## Sumo3 (Small ubiquitin-related modifier 3), Rattus norvegicus

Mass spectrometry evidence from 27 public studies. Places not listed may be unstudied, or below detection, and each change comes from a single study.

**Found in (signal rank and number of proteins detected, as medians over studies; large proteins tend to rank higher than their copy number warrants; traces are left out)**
heart primordium	rank 390 of 7200 (1 study)
NR8383 cells	rank 370 of 6000 (1 study)
PC12 cells	rank 390 of 3600 (1 study)
primitive heart tube	rank 640 of 7100 (1 study)
kidney tubules	rank 600 of 5900 (1 study)
glomerulus	rank 860 of 6200 (1 study)
trigeminal ganglion	rank 1100 of 4800 (1 study)
cortical neurons	rank 1100 of 4700 (1 study)
spinal cord	rank 1200 of 5500 (4 studies, 950 to 2800)
INS-1E cells	rank 1800 of 10000 (1 study)
submandibular gland	rank 1200 of 4700 (1 study)
liver	rank 1100 of 3300 (4 studies, 740 to 1700)
left atrium	rank 1500 of 5600 (1 study)
right atrium	rank 1500 of 5700 (1 study)
nucleus accumbens	rank 1600 of 5900 (2 studies, 840 to 2400)
frontal cortex	rank 1400 of 4800 (1 study)
INS-1 cells	rank 1500 of 5000 (1 study)
right ventricle	rank 1700 of 5300 (1 study)
left ventricle	rank 1800 of 5400 (1 study)
cultured neuronal cells	rank 2900 of 6300 (1 study)
lateral septum	rank 2500 of 3800 (1 study)
neurointermediate lobe of pituitary	rank 4500 of 7400 (2 studies, 3800 to 5200)

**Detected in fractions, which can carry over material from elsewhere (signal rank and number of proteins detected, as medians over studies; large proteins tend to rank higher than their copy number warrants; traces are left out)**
INS-1E cells, cytoplasm	rank 460 of 6800 (1 study)
L6 myoblasts, membranes	rank 1700 of 6200 (1 study)
INS-1E cells, nucleus	rank 2200 of 9300 (1 study)

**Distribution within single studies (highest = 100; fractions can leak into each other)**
fractions of INS-1E cells: cytoplasm 100, whole 12, nucleus 5, membranes 3

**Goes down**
rat PC12 cells (total cell lysate); ATG5 knockout vs wild type: 2.1-fold (n=3)

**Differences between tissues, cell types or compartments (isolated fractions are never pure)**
Rattus norvegicus INS-1E cells; cytoplasm vs total lysate: 4-fold higher (n=3)
Rattus norvegicus INS-1E cells; membrane fraction vs total lysate: 4.5-fold lower (n=3)